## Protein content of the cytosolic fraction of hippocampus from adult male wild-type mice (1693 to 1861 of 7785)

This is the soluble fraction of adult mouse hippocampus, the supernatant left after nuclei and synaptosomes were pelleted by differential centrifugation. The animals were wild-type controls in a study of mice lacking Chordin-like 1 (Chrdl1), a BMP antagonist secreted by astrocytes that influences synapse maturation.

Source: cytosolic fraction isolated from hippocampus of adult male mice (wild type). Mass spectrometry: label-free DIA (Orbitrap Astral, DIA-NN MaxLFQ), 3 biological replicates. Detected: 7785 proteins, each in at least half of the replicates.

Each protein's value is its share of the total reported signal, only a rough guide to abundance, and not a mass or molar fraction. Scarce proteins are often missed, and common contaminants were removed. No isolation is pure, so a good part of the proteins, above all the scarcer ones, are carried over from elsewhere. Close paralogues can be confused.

1693. Ppp1r12a, Protein phosphatase 1 regulatory subunit 12A [53 ppm, usual location: cytoplasm and cytoskeleton]
1694. Ermn, Ermin [53 ppm, usual location: cytoplasm and cytoskeleton]
1695. Arfgef1, Brefeldin A-inhibited guanine nucleotide-exchange protein 1 [53 ppm, usual location: cytoplasm and perinuclear region]
1696. Acot11, Acyl-coenzyme A thioesterase 11 [53 ppm, usual location: mitochondrion and cytoplasm]
1697. Plaa, Phospholipase A-2-activating protein [53 ppm, usual location: nucleus and cytoplasm]
1698. Lztfl1, Leucine zipper transcription factor-like protein 1 [53 ppm, usual location: cytoplasm]
1699. Stum, Protein stum homolog [53 ppm, usual location: membrane]
1700. Tph2, Tryptophan 5-hydroxylase 2 [53 ppm]
1701. Myl9, Myosin regulatory light polypeptide 9 [53 ppm, usual location: cytoplasm and cytoskeleton]
1702. Ciapin1, Anamorsin [53 ppm, usual location: cytoplasm and nucleus]
1703. Hecw1, E3 ubiquitin-protein ligase HECW1 [52 ppm, usual location: cytoplasm]
1704. Eif6, Eukaryotic translation initiation factor 6 [52 ppm, usual location: cytoplasm and nucleus]
1705. Hibadh, 3-hydroxyisobutyrate dehydrogenase, mitochondrial [52 ppm, usual location: mitochondrion]
1706. Pygl, Glycogen phosphorylase, liver form [52 ppm, usual location: cytoplasm and cytosol]
1707. Cpsf6, Cleavage and polyadenylation specificity factor subunit 6 [52 ppm, usual location: nucleus and nucleoplasm]
1708. Xrcc5, X-ray repair cross-complementing protein 5 [52 ppm, usual location: nucleus and nucleolus]
1709. Chl1, Neural cell adhesion molecule L1-like protein [52 ppm, usual location: cell membrane and secreted]
1710. Tbk1, Serine/threonine-protein kinase TBK1 [52 ppm, usual location: cytoplasm]
1711. Pitpnm1, Membrane-associated phosphatidylinositol transfer protein 1 [52 ppm, usual location: cytoplasm and Golgi]
1712. Cpped1, Serine/threonine-protein phosphatase CPPED1 [52 ppm, usual location: cytoplasm]
1713. Pitpnb, Phosphatidylinositol transfer protein beta isoform [52 ppm, usual location: Golgi and endoplasmic reticulum]
1714. Asap1, Arf-GAP with SH3 domain, ANK repeat and PH domain-containing protein 1 [52 ppm, usual location: cytoplasm and membrane]
1715. Ilf2, Interleukin enhancer-binding factor 2 [52 ppm, usual location: nucleus and nucleolus]
1716. Rps21, Small ribosomal subunit protein eS21 [52 ppm, usual location: cytoplasm and cytosol]
1717. Chmp3, Charged multivesicular body protein 3 [52 ppm, usual location: cytoplasm and cytosol]
1718. Phactr2 [52 ppm]
1719. Cbx1, Chromobox protein homolog 1 [52 ppm, usual location: nucleus]
1720. Ephx1, Epoxide hydrolase 1 [52 ppm, usual location: microsome membrane and endoplasmic reticulum]
1721. Map7d2, MAP7 domain-containing protein 2 [52 ppm, usual location: cytoplasm and cytoskeleton]
1722. Bphl, Serine hydrolase BPHL [51 ppm, usual location: mitochondrion]
1723. QNG1, Queuosine 5'-phosphate N-glycosylase/hydrolase [51 ppm]
1724. Mtr, Methionine synthase [51 ppm, usual location: cytoplasm]
1725. Aamdc, Mth938 domain-containing protein [51 ppm, usual location: cytoplasm]
1726. Fbxo21, F-box only protein 21 [51 ppm]
1727. H1-2, Histone H1.2 [51 ppm, usual location: nucleus and chromosome]
1728. Cttnbp2, Cortactin-binding protein 2 [51 ppm, usual location: cytoplasm and cell cortex]
1729. Clybl, Citramalyl-CoA lyase, mitochondrial [51 ppm, usual location: mitochondrion]
1730. Chm, Rab proteins geranylgeranyltransferase component A 1 [51 ppm, usual location: cytoplasm and cytosol]
1731. Ptk2, Focal adhesion kinase 1 [51 ppm, usual location: cell junction and focal adhesion]
1732. Upf1, Regulator of nonsense transcripts 1 [51 ppm, usual location: cytoplasm and p-body]
1733. Papss1, Bifunctional 3'-phosphoadenosine 5'-phosphosulfate synthase 1 [51 ppm]
1734. Nagk, N-acetyl-D-glucosamine kinase [51 ppm]
1735. Gas7, Growth arrest-specific protein 7 [51 ppm, usual location: cytoplasm]
1736. Prpf4, U4/U6 small nuclear ribonucleoprotein Prp4 [51 ppm, usual location: nucleus]
1737. Cyfip1, Cytoplasmic FMR1-interacting protein 1 [51 ppm, usual location: cytoplasm and perinuclear region]
1738. Tubg1, Tubulin gamma-1 chain [51 ppm, usual location: cytoplasm and cytoskeleton]
1739. Birc6, Dual E2 ubiquitin-conjugating enzyme/E3 ubiquitin-protein ligase BIRC6 [51 ppm, usual location: Golgi and endosome]
1740. Ldb1, LIM domain-binding protein 1 [51 ppm, usual location: nucleus]
1741. Sarnp, SAP domain-containing ribonucleoprotein [51 ppm, usual location: nucleus]
1742. Map1s, Microtubule-associated protein 1S [51 ppm, usual location: nucleus and cytoplasm]
1743. Elavl2, ELAV-like protein 2 [51 ppm]
1744. Ankfy1, Rabankyrin-5 [51 ppm, usual location: cytoplasm and endosome membrane]
1745. Eri3, ERI1 exoribonuclease 3 [50 ppm]
1746. Bclaf1, Bcl-2-associated transcription factor 1 [50 ppm, usual location: cytoplasm and nucleus]
1747. Casp3, Caspase-3 [50 ppm, usual location: cytoplasm]
1748. Synrg, Synergin gamma [50 ppm, usual location: cytoplasm and cytosol]
1749. Nos1, Nitric oxide synthase 1 [50 ppm, usual location: cell membrane and sarcolemma]
1750. Abce1, ATP-binding cassette sub-family E member 1 [50 ppm, usual location: cytoplasm and mitochondrion]
1751. Snrpd1, Small nuclear ribonucleoprotein Sm D1 [50 ppm, usual location: cytoplasm and cytosol]
1752. Snd1, Staphylococcal nuclease domain-containing protein 1 [50 ppm, usual location: cytoplasm and nucleus]
1753. Galk1, Galactokinase [50 ppm]
1754. Kif13b [50 ppm]
1755. Prxl2a, Peroxiredoxin-like 2A [50 ppm, usual location: cytoplasm and secreted]
1756. Sik3, Serine/threonine-protein kinase SIK3 [50 ppm, usual location: cytoplasm]
1757. Stk25, Serine/threonine-protein kinase 25 [50 ppm, usual location: cytoplasm and Golgi]
1758. Ahi1, Jouberin [50 ppm, usual location: cytoplasm and cytoskeleton]
1759. Amer2, APC membrane recruitment protein 2 [50 ppm, usual location: cell membrane]
1760. Gpx1, Glutathione peroxidase 1 [50 ppm, usual location: cytoplasm and mitochondrion]
1761. Tnks1bp1, 182 kDa tankyrase-1-binding protein [50 ppm, usual location: nucleus and cytoplasm]
1762. Nt5c2, Cytosolic purine 5'-nucleotidase [50 ppm, usual location: cytoplasm and cytosol]
1763. Mycbp2, E3 ubiquitin-protein ligase MYCBP2 [50 ppm, usual location: nucleus and cell projection]
1764. Stx7, Syntaxin-7 [50 ppm, usual location: early endosome membrane]
1765. Cryzl1, Quinone oxidoreductase-like protein 1 [49 ppm, usual location: early endosome]
1766. Smap2, Stromal membrane-associated protein 2 [49 ppm, usual location: cytoplasm]
1767. Pdpk1, 3-phosphoinositide-dependent protein kinase 1 [49 ppm, usual location: cytoplasm and nucleus]
1768. Homer3, Homer protein homolog 3 [49 ppm, usual location: cytoplasm and postsynaptic density]
1769. Clip2, CAP-Gly domain-containing linker protein 2 [49 ppm, usual location: cytoplasm and cytoskeleton]
1770. Oat, Ornithine aminotransferase, mitochondrial [49 ppm, usual location: mitochondrion]
1771. Tmed10, Transmembrane emp24 domain-containing protein 10 [49 ppm, usual location: endoplasmic reticulum and Golgi]
1772. Impdh2, Inosine-5'-monophosphate dehydrogenase 2 [49 ppm, usual location: cytoplasm and nucleus]
1773. Krt18, Keratin, type I cytoskeletal 18 [49 ppm, usual location: nucleus and cytoplasm]
1774. Fermt2, Fermitin family homolog 2 [49 ppm, usual location: cytoplasm and cell cortex]
1775. Myef2, Myelin expression factor 2 [49 ppm, usual location: nucleus]
1776. Ankrd17, Ankyrin repeat domain-containing protein 17 [49 ppm, usual location: cytoplasm and nucleus]
1777. Atp13a1, Endoplasmic reticulum transmembrane helix translocase [49 ppm, usual location: endoplasmic reticulum]
1778. Eci1, Enoyl-CoA delta isomerase 1, mitochondrial [49 ppm, usual location: mitochondrion]
1779. Rimoc1, RAB7A-interacting MON1-CCZ1 complex subunit 1 [49 ppm, usual location: cytoplasm and cytosol]
1780. Gmppb, Mannose-1-phosphate guanylyltransferase catalytic subunit beta [49 ppm, usual location: cytoplasm]
1781. Ewsr1, RNA-binding protein EWS [49 ppm, usual location: nucleus and cytoplasm]
1782. Osgep, tRNA N6-adenosine threonylcarbamoyltransferase [49 ppm, usual location: cytoplasm and nucleus]
1783. Srp72 [49 ppm]
1784. Atp2c1, Calcium-transporting ATPase type 2C member 1 [49 ppm, usual location: Golgi]
1785. Isoc2a, Isochorismatase domain-containing protein 2A [49 ppm, usual location: cytoplasm and nucleus]
1786. Pfdn2, Prefoldin subunit 2 [48 ppm, usual location: nucleus and cytoplasm]
1787. Cmpk2, UMP-CMP kinase 2, mitochondrial [48 ppm, usual location: mitochondrion]
1788. Get4, Golgi to ER traffic protein 4 homolog [48 ppm, usual location: cytoplasm and cytosol]
1789. Adam22, Disintegrin and metalloproteinase domain-containing protein 22 [48 ppm, usual location: cell membrane and cell projection]
1790. Vps36, Vacuolar protein-sorting-associated protein 36 [48 ppm, usual location: cytoplasm and endosome]
1791. Endod1, Endonuclease domain-containing 1 protein [48 ppm, usual location: secreted]
1792. Lhpp, Phospholysine phosphohistidine inorganic pyrophosphate phosphatase [48 ppm, usual location: cytoplasm and nucleus]
1793. Gba2, Non-lysosomal glucosylceramidase [48 ppm, usual location: endoplasmic reticulum and Golgi]
1794. Flot1, Flotillin-1 [48 ppm, usual location: cell membrane and endosome]
1795. Cyld, Ubiquitin carboxyl-terminal hydrolase CYLD [48 ppm, usual location: cytoplasm and perinuclear region]
1796. Abhd12, Lysophosphatidylserine lipase ABHD12 [48 ppm, usual location: endoplasmic reticulum and mitochondrion]
1797. Atg2b, Autophagy-related protein 2 homolog B [48 ppm, usual location: preautophagosomal structure membrane and lipid droplet]
1798. Fmn2, Formin-2 [48 ppm, usual location: cytoplasm and cytoskeleton]
1799. Gstz1, Maleylacetoacetate isomerase [48 ppm, usual location: cytoplasm]
1800. Pts, 6-pyruvoyl tetrahydrobiopterin synthase [48 ppm]
1801. Mtmr9, Myotubularin-related protein 9 [48 ppm, usual location: cytoplasm and cell projection]
1802. Ythdc2, 3'-5' RNA helicase YTHDC2 [48 ppm, usual location: cytoplasm and perinuclear region]
1803. Sf1, Splicing factor 1 [48 ppm, usual location: nucleus]
1804. Sort1, Sortilin [48 ppm, usual location: Golgi and endosome membrane]
1805. Carm1, Histone-arginine methyltransferase CARM1 [47 ppm, usual location: nucleus and cytoplasm]
1806. Ppp2cb, Serine/threonine-protein phosphatase 2A catalytic subunit beta isoform [47 ppm, usual location: cytoplasm and nucleus]
1807. Ttc38, Tetratricopeptide repeat protein 38 [47 ppm]
1808. Hp1bp3, Heterochromatin protein 1-binding protein 3 [47 ppm, usual location: nucleus and chromosome]
1809. Cpne4, Copine-4 [47 ppm]
1810. Btf3, Transcription factor BTF3 [47 ppm, usual location: cytoplasm and nucleus]
1811. Aip, AH receptor-interacting protein [47 ppm, usual location: cytoplasm]
1812. Fhl1, Four and a half LIM domains protein 1 [47 ppm, usual location: cytoplasm and nucleus]
1813. Acss2, Acetyl-coenzyme A synthetase, cytoplasmic [47 ppm, usual location: cytoplasm and cytosol]
1814. Cep170b, Centrosomal protein of 170 kDa protein B [47 ppm, usual location: cytoplasm and cytoskeleton]
1815. Rraga, Ras-related GTP-binding protein A [47 ppm, usual location: cytoplasm and nucleus]
1816. Strn4, Striatin-4 [47 ppm, usual location: cytoplasm and membrane]
1817. Cdk14, Cyclin-dependent kinase 14 [47 ppm, usual location: cell membrane and cytoplasm]
1818. Fbxo22, F-box only protein 22 [47 ppm, usual location: cytoplasm and myofibril]
1819. Atp6v1g1, V-type proton ATPase subunit G 1 [47 ppm, usual location: apical cell membrane]
1820. Vps50, Syndetin [47 ppm, usual location: recycling endosome and membrane]
1821. H1-4, Histone H1.4 [47 ppm, usual location: nucleus and chromosome]
1822. Clptm1, Putative lipid scramblase CLPTM1 [47 ppm, usual location: membrane]
1823. Kcnip2, A-type potassium channel modulatory protein KCNIP2 [46 ppm, usual location: cell membrane]
1824. Rlbp1, Retinaldehyde-binding protein 1 [46 ppm, usual location: cytoplasm]
1825. Isoc1, Isochorismatase domain-containing protein 1 [46 ppm]
1826. Necab1, N-terminal EF-hand calcium-binding protein 1 [46 ppm, usual location: cytoplasm]
1827. Hnrnph2, Heterogeneous nuclear ribonucleoprotein H2 [46 ppm, usual location: nucleus and nucleoplasm]
1828. Camk1, Calcium/calmodulin-dependent protein kinase type 1 [46 ppm, usual location: cytoplasm and nucleus]
1829. Dctn6, Dynactin subunit 6 [46 ppm, usual location: cytoplasm and cytoskeleton]
1830. Rbm39, RNA-binding protein 39 [46 ppm, usual location: nucleus]
1831. Cisd1, CDGSH iron-sulfur domain-containing protein 1 [46 ppm, usual location: mitochondrion]
1832. Bcas1, Breast carcinoma-amplified sequence 1 homolog [46 ppm, usual location: cytoplasm]
1833. Cops7b, COP9 signalosome complex subunit 7b [46 ppm, usual location: cytoplasm and nucleus]
1834. Habp4, Intracellular hyaluronan-binding protein 4 [46 ppm, usual location: nucleus and cytoplasm]
1835. Lsm4, U6 snRNA-associated Sm-like protein LSm4 [46 ppm, usual location: nucleus]
1836. Tpp1, Tripeptidyl-peptidase 1 [46 ppm, usual location: lysosome and melanosome]
1837. Nrxn1 [46 ppm]
1838. Slc12a2, Solute carrier family 12 member 2 [46 ppm, usual location: basolateral cell membrane]
1839. Syne1, Nesprin-1 [46 ppm, usual location: nucleus and cytoplasm]
1840. Pik3ap1, Phosphoinositide 3-kinase adapter protein 1 [46 ppm, found in 2 of 3, usual location: cytoplasm and cell membrane]
1841. Caskin1, Caskin-1 [46 ppm, usual location: cytoplasm]
1842. Hdac2, Histone deacetylase 2 [45 ppm, usual location: nucleus and cytoplasm]
1843. Ppp1r13b, Apoptosis-stimulating of p53 protein 1 [45 ppm, usual location: cytoplasm and nucleus]
1844. Gucy1b1, Guanylate cyclase soluble subunit beta-1 [45 ppm, usual location: cytoplasm]
1845. Farp1, FERM, ARHGEF and pleckstrin domain-containing protein 1 [45 ppm, usual location: cell membrane and synapse]
1846. Mgst3, Glutathione S-transferase 3, mitochondrial [45 ppm, usual location: mitochondrion]
1847. Kif3b, Kinesin-like protein KIF3B [45 ppm, usual location: cytoplasm and cytoskeleton]
1848. Arsb, Arylsulfatase B [45 ppm, usual location: lysosome and cell surface]
1849. Ppp4c, Serine/threonine-protein phosphatase 4 catalytic subunit [45 ppm, usual location: cytoplasm and nucleus]
1850. Reps1, RalBP1-associated Eps domain-containing protein 1 [45 ppm, usual location: membrane and clathrin-coated pit]
1851. Dhx29, ATP-dependent RNA helicase DHX29 [45 ppm, usual location: cytoplasm]
1852. Acot1, Acyl-coenzyme A thioesterase 1 [45 ppm, usual location: cytoplasm and cytosol]
1853. Man2c1, Alpha-mannosidase 2C1 [45 ppm, usual location: cytoplasm]
1854. Dmxl1, DmX-like protein 1 [45 ppm]
1855. Nsmf, NMDA receptor synaptonuclear signaling and neuronal migration factor [45 ppm, usual location: nucleus and cytoplasm]
1856. Itpr1, Inositol 1,4,5-trisphosphate-gated calcium channel ITPR1 [45 ppm, usual location: endoplasmic reticulum and cytoplasmic vesicle]
1857. Lsm14b, Protein LSM14 homolog B [45 ppm, usual location: cytoplasm and cytoplasmic ribonucleoprotein granule]
1858. Lsm12, Protein LSM12 [45 ppm, usual location: cytoplasm]
1859. Tiam2, Rho guanine nucleotide exchange factor TIAM2 [45 ppm, usual location: cytoplasm and cell projection]
1860. Cope, Coatomer subunit epsilon [45 ppm, usual location: cytoplasm and Golgi]
1861. Stxbp5, Syntaxin-binding protein 5 [45 ppm, usual location: cytoplasm and cell membrane]